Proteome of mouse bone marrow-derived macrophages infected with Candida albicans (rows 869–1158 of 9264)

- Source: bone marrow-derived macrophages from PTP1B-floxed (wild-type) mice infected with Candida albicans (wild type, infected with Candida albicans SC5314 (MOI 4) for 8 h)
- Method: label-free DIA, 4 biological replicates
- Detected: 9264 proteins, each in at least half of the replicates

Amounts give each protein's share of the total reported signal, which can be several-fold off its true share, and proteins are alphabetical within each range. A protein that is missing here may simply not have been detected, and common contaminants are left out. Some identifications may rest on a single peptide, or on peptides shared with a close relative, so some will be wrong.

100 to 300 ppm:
gene name	description	matched species
Aacs	Acetoacetyl-CoA synthetase	Mus musculus
AAT21	Aspartate aminotransferase	Candida albicans
Abi1	Abl interactor 1	Mus musculus
ABP1	Abp1p	Candida albicans
Abracl	Costars family protein ABRACL	Mus musculus
Acadm	Medium-chain specific acyl-CoA dehydrogenase, mitochondrial	Mus musculus
Acads	Short-chain specific acyl-CoA dehydrogenase, mitochondrial	Mus musculus
Aco1	Cytoplasmic aconitate hydratase	Mus musculus
ADE1	Phosphoribosylaminoimidazole-succinocarboxamide synthase	Candida albicans
ADE5:7	Bifunctional aminoimidazole ribotide synthase/glycinamide ribotide synthase	Candida albicans
ADE6	phosphoribosylformylglycinamidine synthase	Candida albicans
Adgre1	Adhesion G protein-coupled receptor E1	Mus musculus
Adss1	Adenylosuccinate synthetase isozyme 1	Mus musculus
Adss2	Adenylosuccinate synthetase isozyme 2	Mus musculus
AHP1	Thioredoxin peroxidase	Candida albicans
Ak2	Adenylate kinase 2, mitochondrial	Mus musculus
ALA1	Alanine--tRNA ligase	Candida albicans
Amdhd2	N-acetylglucosamine-6-phosphate deacetylase	Mus musculus
Anp32a	Acidic leucine-rich nuclear phosphoprotein 32 family member A	Mus musculus
Anxa11	Annexin A11	Mus musculus
Ap1g1	AP-1 complex subunit gamma-1	Mus musculus
Ap1m1	AP-1 complex subunit mu-1	Mus musculus
Apbb1ip	Amyloid beta A4 precursor protein-binding family B member 1-interacting protein	Mus musculus
Arap1	Arf-GAP with Rho-GAP domain, ANK repeat and PH domain-containing protein 1	Mus musculus
ARC1	Arc1p	Candida albicans
ARC19	Actin-related protein 2/3 complex subunit 4	Candida albicans
Arf6	ADP-ribosylation factor 6	Mus musculus
Arhgap1	Rho GTPase-activating protein 1	Mus musculus
Arhgap17	Rho GTPase-activating protein 17	Mus musculus
Arhgap45	Rho GTPase-activating protein 45	Mus musculus
Arhgef1	Rho guanine nucleotide exchange factor 1	Mus musculus
Arhgef2	Rho guanine nucleotide exchange factor 2	Mus musculus
Arid1a	AT-rich interactive domain-containing protein 1A	Mus musculus
ARO4	Phospho-2-dehydro-3-deoxyheptonate aldolase, tyrosine-inhibited	Candida albicans
Asl	Argininosuccinate lyase	Mus musculus
Asph	Aspartyl/asparaginyl beta-hydroxylase	Mus musculus
Atg7	Ubiquitin-like modifier-activating enzyme ATG7	Mus musculus
Atp5mf	ATP synthase F(0) complex subunit f, mitochondrial	Mus musculus
Atp5pb	ATP synthase peripheral stalk subunit b, mitochondrial	Mus musculus
Atp6v0c	V-type proton ATPase 16 kDa proteolipid subunit c	Mus musculus
Atp6v1d	V-type proton ATPase subunit D	Mus musculus
BFR1	Bfr1p	Candida albicans
Bin1	Myc box-dependent-interacting protein 1	Mus musculus
Btf3	Transcription factor BTF3	Mus musculus
Bzw1	eIF5-mimic protein 2	Mus musculus
CAALFM_CR10140WA	NADH-ubiquinone oxidoreductase 78 kDa subunit, mitochondrial	Candida albicans
Cad	Multifunctional protein CAD	Mus musculus
Camk2d	Calcium/calmodulin-dependent protein kinase type II subunit delta	Mus musculus
Capn1	Calpain-1 catalytic subunit	Mus musculus
Casp1	Caspase-1	Mus musculus
Casp8	Caspase-8	Mus musculus
Cast	Calpastatin	Mus musculus
CAT2	Carnitine O-acetyltransferase	Candida albicans
Ccdc93	Coiled-coil domain-containing protein 93	Mus musculus
Cd14	Monocyte differentiation antigen CD14	Mus musculus
CDC3	Septin	Candida albicans
Copg1	Coatomer subunit gamma-1	Mus musculus
COX6	Cytochrome c oxidase subunit 6, mitochondrial	Candida albicans
Cox6b1	Cytochrome c oxidase subunit 6B1	Mus musculus
Cox6c	Cytochrome c oxidase subunit 6C	Mus musculus
Cpne3	Copine-3	Mus musculus
Csde1	Cold shock domain-containing protein E1	Mus musculus
Csk	Tyrosine-protein kinase CSK	Mus musculus
Ctsc	Dipeptidyl peptidase 1	Mus musculus
Cyb5a	Cytochrome b5	Mus musculus
Cycs	Cytochrome c, somatic	Mus musculus
CYT1	Cytochrome b-c1 complex catalytic subunit, mitochondrial	Candida albicans
DCK1	Dck1p	Candida albicans
Dctn2	Dynactin subunit 2	Mus musculus
Ddb1	DNA damage-binding protein 1	Mus musculus
Ddx1	ATP-dependent RNA helicase DDX1	Mus musculus
Dennd4c	DENN domain-containing protein 4C	Mus musculus
Dhx15	ATP-dependent RNA helicase DHX15	Mus musculus
Dlat	Dihydrolipoyllysine-residue acetyltransferase component of pyruvate dehydrogenase complex, mitochondrial	Mus musculus
Dnaja2	DnaJ homolog subfamily A member 2	Mus musculus
DPS1-1	aspartate--tRNA ligase	Candida albicans
Dstn	Destrin	Mus musculus
Dusp3	Dual specificity protein phosphatase 3	Mus musculus
Dync1li1	Cytoplasmic dynein 1 light intermediate chain 1	Mus musculus
Edc4	Enhancer of mRNA-decapping protein 4	Mus musculus
Eftud2	116 kDa U5 small nuclear ribonucleoprotein component	Mus musculus
Eif2s2	Eukaryotic translation initiation factor 2 subunit 2	Mus musculus
Eif3d	Eukaryotic translation initiation factor 3 subunit D	Mus musculus
Eif3i	Eukaryotic translation initiation factor 3 subunit I	Mus musculus
Eif4g2	Eukaryotic translation initiation factor 4 gamma 2	Mus musculus
Elavl1	ELAV-like protein 1	Mus musculus
Epb41l2	Band 4.1-like protein 2	Mus musculus
Erap1	Endoplasmic reticulum aminopeptidase 1	Mus musculus
ERG13	Hydroxymethylglutaryl-CoA synthase	Candida albicans
Etf1	Eukaryotic peptide chain release factor subunit 1	Mus musculus
Fabp4	Fatty acid-binding protein, adipocyte	Mus musculus
FAM120A	Constitutive coactivator of PPAR-gamma-like protein 1	Mus musculus
Farsa	Phenylalanine--tRNA ligase alpha subunit	Mus musculus
Farsb	Phenylalanine--tRNA ligase beta subunit	Mus musculus
Fbl	rRNA 2'-O-methyltransferase fibrillarin	Mus musculus
FET34	Ferroxidase	Candida albicans
Fkbp1a	Peptidyl-prolyl cis-trans isomerase FKBP1A	Mus musculus
Fkbp2	Peptidyl-prolyl cis-trans isomerase FKBP2	Mus musculus
Flnb	Filamin-B	Mus musculus
Fn1	Fibronectin	Mus musculus
Fnbp1	Formin-binding protein 1	Mus musculus
FOX2	Bifunctional hydroxyacyl-CoA dehydrogenase/enoyl-CoA hydratase	Candida albicans
Fus	RNA-binding protein FUS	Mus musculus
Fyb1	FYN-binding protein 1	Mus musculus
GAD1	Glutamate decarboxylase	Candida albicans
Gart	Trifunctional purine biosynthetic protein adenosine-3	Mus musculus
GCD11	protein-synthesizing GTPase	Candida albicans
Gcn1	Stalled ribosome sensor GCN1	Mus musculus
GCV2	Glycine cleavage system P protein	Candida albicans
GDH2	NAD-specific glutamate dehydrogenase	Candida albicans
Get3	ATPase GET3	Mus musculus
Glod4	Glyoxalase domain-containing protein 4	Mus musculus
GLT1	glutamate synthase (NADH)	Candida albicans
Gnb1	Guanine nucleotide-binding protein G(I)/G(S)/G(T) subunit beta-1	Mus musculus
Gpx1	Glutathione peroxidase 1	Mus musculus
Grb2	Growth factor receptor-bound protein 2	Mus musculus
GRS1	glycine--tRNA ligase	Candida albicans
GSC1	1,3-beta-glucan synthase	Candida albicans
Gsto1	Glutathione S-transferase omega-1	Mus musculus
Gyg1	Glycogenin-1	Mus musculus
H2az1/H2az2	Histone H2A.Z	Mus musculus
Hars1	Histidine--tRNA ligase, cytoplasmic	Mus musculus
HEM13	coproporphyrinogen oxidase	Candida albicans
HET1	Het1p	Candida albicans
Hk2	Hexokinase-2	Mus musculus
Hmox2	Heme oxygenase 2	Mus musculus
Hnrnpr	Q3U8RRM domain-containing protein	Mus musculus
Hnrnpul2	Heterogeneous nuclear ribonucleoprotein U-like protein 2	Mus musculus
HOM6	Homoserine dehydrogenase	Candida albicans
Hp1bp3	Heterochromatin protein 1-binding protein 3	Mus musculus
Hsd17b11	Estradiol 17-beta-dehydrogenase 11	Mus musculus
Hspa1b/Hspa1a	Heat shock 70 kDa protein 1B	Mus musculus
Ifi204	Interferon-activable protein 204	Mus musculus
Ifi44l	Interferon-induced protein 44-like	Mus musculus
Ilk	Scaffold protein ILK	Mus musculus
Impdh2	Inosine-5'-monophosphate dehydrogenase 2	Mus musculus
INO1	Inositol-3-phosphate synthase	Candida albicans
Inppl1	Phosphatidylinositol 3,4,5-trisphosphate 5-phosphatase 2	Mus musculus
ISN1	IMP-specific 5'-nucleotidase 1	Candida albicans
Kars1	Lysine--tRNA ligase	Mus musculus
Kcnab2	Voltage-gated potassium channel subunit beta-2	Mus musculus
KGD2	dihydrolipoyllysine-residue succinyltransferase	Candida albicans
Kpna4	Importin subunit alpha-3	Mus musculus
Lars1	Leucine--tRNA ligase, cytoplasmic	Mus musculus
Lman2	Vesicular integral-membrane protein VIP36	Mus musculus
Lmnb2	Lamin-B2	Mus musculus
Lnpep	Leucyl-cystinyl aminopeptidase	Mus musculus
Lrpap1	Alpha-2-macroglobulin receptor-associated protein	Mus musculus
Lyn	Tyrosine-protein kinase Lyn	Mus musculus
LYS12	Homoisocitrate dehydrogenase	Candida albicans
LYS22	homocitrate synthase	Candida albicans
LYS9	Saccharopine dehydrogenase (NADP+, L-glutamate-forming)	Candida albicans
M6pr	Cation-dependent mannose-6-phosphate receptor	Mus musculus
Mapre1	Microtubule-associated protein RP/EB family member 1	Mus musculus
Mars1	Methionine--tRNA ligase, cytoplasmic	Mus musculus
Matr3	Matrin-3	Mus musculus
MDG1	Mdg1p	Candida albicans
MMD1	Isoleucine biosynthesis protein	Candida albicans
Msr1	Macrophage scavenger receptor types I and II	Mus musculus
Mthfd1	C-1-tetrahydrofolate synthase, cytoplasmic	Mus musculus
MTS1	Sphingolipid C9-methyltransferase	Candida albicans
Myo9b	Unconventional myosin-IXb	Mus musculus
Naca	Nascent polypeptide-associated complex subunit alpha, muscle-specific form	Mus musculus
Ncf1	Neutrophil cytosol factor 1	Mus musculus
Ndufs1	NADH-ubiquinone oxidoreductase 75 kDa subunit, mitochondrial	Mus musculus
Nes	Nestin	Mus musculus
Nherf1	Na(+)/H(+) exchange regulatory cofactor NHE-RF1	Mus musculus
Niban1	Protein Niban 1	Mus musculus
NIP1	Eukaryotic translation initiation factor 3 subunit C	Candida albicans
NOP1	rRNA 2'-O-methyltransferase fibrillarin	Candida albicans
Npc1	NPC intracellular cholesterol transporter 1	Mus musculus
Nsfl1c	NSFL1 cofactor p47	Mus musculus
Nucb1	Nucleobindin-1	Mus musculus
Nudc	Nuclear migration protein nudC	Mus musculus
Numa1	Nuclear mitotic apparatus protein 1	Mus musculus
Oas1a	2'-5'-oligoadenylate synthase 1A	Mus musculus
Oas3	2'-5'-oligoadenylate synthase 3	Mus musculus
Ola1	Obg-like ATPase 1	Mus musculus
orf19.10571	Uncharacterized protein	Candida albicans
orf19.11272	mRNA decay factor PAT1 domain-containing protein	Candida albicans
orf19.13072	K Homology domain-containing protein	Candida albicans
orf19.6898.1	Ribosomal protein/NADH dehydrogenase domain-containing protein	Candida albicans
Pabpc4	A3Polyadenylate-binding protein	Mus musculus
Papss1	Bifunctional 3'-phosphoadenosine 5'-phosphosulfate synthase 1	Mus musculus
Pdha1	Pyruvate dehydrogenase E1 component subunit alpha, somatic form, mitochondrial	Mus musculus
Pea15	Astrocytic phosphoprotein PEA-15	Mus musculus
PFK1	ATP-dependent 6-phosphofructokinase	Candida albicans
Pgls	6-phosphogluconolactonase	Mus musculus
PGM2	phosphoglucomutase (alpha-D-glucose-1,6-bisphosphate-dependent)	Candida albicans
Ppp3ca	Protein phosphatase 3 catalytic subunit alpha	Mus musculus
Prdx3	Thioredoxin-dependent peroxide reductase, mitochondrial	Mus musculus
Prkacb	cAMP-dependent protein kinase catalytic subunit beta	Mus musculus
Prkcsh	Glucosidase 2 subunit beta	Mus musculus
Prpf19	Pre-mRNA-processing factor 19	Mus musculus
Psat1	Phosphoserine aminotransferase	Mus musculus
Psma2	Proteasome subunit alpha type-2	Mus musculus
Psma3	Proteasome subunit alpha type-3	Mus musculus
Psma5	Proteasome subunit alpha type-5	Mus musculus
Psmb2	Proteasome subunit beta type-2	Mus musculus
Psmb3	Proteasome subunit beta type-3	Mus musculus
Psmb4	Proteasome subunit beta type-4	Mus musculus
Psmc1	26S proteasome regulatory subunit 4	Mus musculus
Psmc5	26S proteasome regulatory subunit 8	Mus musculus
Psmd6	26S proteasome non-ATPase regulatory subunit 6	Mus musculus
Ptbp3	Polypyrimidine tract-binding protein 3	Mus musculus
Ptges3	Prostaglandin E synthase 3	Mus musculus
Ptgr1	Prostaglandin reductase 1	Mus musculus
PYC2	Pyruvate carboxylase	Candida albicans
Pygb	Glycogen phosphorylase, brain form	Mus musculus
Pygl	Glycogen phosphorylase, liver form	Mus musculus
QCR7	Cytochrome b-c1 complex subunit 7, mitochondrial	Candida albicans
Qdpr	Dihydropteridine reductase	Mus musculus
Rab1b	Ras-related protein Rab-1B	Mus musculus
Rab21	Ras-related protein Rab-21	Mus musculus
Rab32	Ras-related protein Rab-32	Mus musculus
Rab8b	Ras-related protein Rab-8B	Mus musculus
RHO1	GTP-binding protein RHO1	Candida albicans
Rpl21	Large ribosomal subunit protein eL21	Mus musculus
Rpl32	Large ribosomal subunit protein eL32	Mus musculus
RPL33A	Large ribosomal subunit protein eL33	Candida albicans
Rpl38	Large ribosomal subunit protein eL38	Mus musculus
RPL43A	Large ribosomal subunit protein eL43	Candida albicans
Rps15	Small ribosomal subunit protein uS19	Mus musculus
Rps24	Small ribosomal subunit protein eS24	Mus musculus
Rps27l	Small ribosomal subunit protein eS27-like	Mus musculus
RPT6	Proteasome regulatory particle base subunit	Candida albicans
Rsu1	Ras suppressor protein 1	Mus musculus
Sacm1l	Phosphatidylinositol-3-phosphatase SAC1	Mus musculus
Scpep1	Retinoid-inducible serine carboxypeptidase	Mus musculus
SDH2	Succinate dehydrogenase [ubiquinone] iron-sulfur subunit, mitochondrial	Candida albicans
Sec23b	Protein transport protein Sec23B	Mus musculus
Septin7	Septin-7	Mus musculus
Septin9	Septin-9	Mus musculus
Sf3b1	Splicing factor 3B subunit 1	Mus musculus
Shmt2	Serine hydroxymethyltransferase, mitochondrial	Mus musculus
SKP1	E3 ubiquitin ligase complex SCF subunit	Candida albicans
Slc25a13	Electrogenic aspartate/glutamate antiporter SLC25A13, mitochondrial	Mus musculus
SLK19		Candida albicans
Snx1	Sorting nexin-1	Mus musculus
SOD5	Cell surface Cu-only superoxide dismutase 5	Candida albicans
Sqor	Sulfide:quinone oxidoreductase, mitochondrial	Mus musculus
SRG1	Phosphatidyl synthase	Candida albicans
Srgap2	SLIT-ROBO Rho GTPase-activating protein 2	Mus musculus
Ssb	Lupus La protein homolog	Mus musculus
Stmn1	Stathmin	Mus musculus
Stt3a	Dolichyl-diphosphooligosaccharide--protein glycosyltransferase subunit STT3A	Mus musculus
Stx7	Syntaxin-7	Mus musculus
Stxbp2	Syntaxin-binding protein 2	Mus musculus
SUB2	ATP-dependent RNA helicase	Candida albicans
Swap70	Switch-associated protein 70	Mus musculus
Tardbp	TAR DNA-binding protein 43	Mus musculus
Tars1	Threonine--tRNA ligase 1, cytoplasmic	Mus musculus
Tecr	Very-long-chain enoyl-CoA reductase	Mus musculus
Tfrc	Transferrin receptor protein 1	Mus musculus
THS1	threonine--tRNA ligase	Candida albicans
Tlr13	Toll-like receptor 13	Mus musculus
Tmed10	Transmembrane emp24 domain-containing protein 10	Mus musculus
Tmed2	Transmembrane emp24 domain-containing protein 2	Mus musculus
Tmem43	Transmembrane protein 43	Mus musculus
Tns3	Tensin-3	Mus musculus
TOM70	Protein channel	Candida albicans
Tor1aip1	Torsin-1A-interacting protein 1	Mus musculus
Tpp1	Tripeptidyl-peptidase 1	Mus musculus
Tuba1c	Tubulin alpha-1C chain	Mus musculus
Tuba3a	Tubulin alpha-3 chain	Mus musculus
TUP1	Transcriptional repressor TUP1	Candida albicans
Twf1	Twinfilin-1	Mus musculus
Twf2	Twinfilin-2	Mus musculus
Txnl1	Thioredoxin-like protein 1	Mus musculus
U2af2	Splicing factor U2AF 65 kDa subunit	Mus musculus
UBA1	E1 ubiquitin-activating protein	Candida albicans
Ubap2l	Ubiquitin-associated protein 2-like	Mus musculus
Ube2d2	Ubiquitin-conjugating enzyme E2 D2	Mus musculus
Ube2v1	Ubiquitin-conjugating enzyme E2 variant 1	Mus musculus
Ugp2	UTP--glucose-1-phosphate uridylyltransferase	Mus musculus
Upf1	Regulator of nonsense transcripts 1	Mus musculus
Uqcrc1	Cytochrome b-c1 complex subunit 1, mitochondrial	Mus musculus
Uqcrc2	Cytochrome b-c1 complex subunit 2, mitochondrial	Mus musculus
Vapa	Vesicle-associated membrane protein-associated protein A	Mus musculus
Vapb	Vesicle-associated membrane protein-associated protein B	Mus musculus
VAS1	valine--tRNA ligase	Candida albicans
Vps41	Vacuolar protein sorting-associated protein 41 homolog	Mus musculus
Vps4b	Vacuolar protein sorting-associated protein 4B	Mus musculus
Was	Actin nucleation-promoting factor WAS	Mus musculus
Wdfy4	WD repeat- and FYVE domain-containing protein 4	Mus musculus
Wipf1	WAS/WASL-interacting protein family member 1	Mus musculus
Xpo1	Exportin-1	Mus musculus
XYL2	L-iditol 2-dehydrogenase	Candida albicans
YDJ1	Type I HSP40 co-chaperone	Candida albicans
ZWF1	Glucose-6-phosphate 1-dehydrogenase	Candida albicans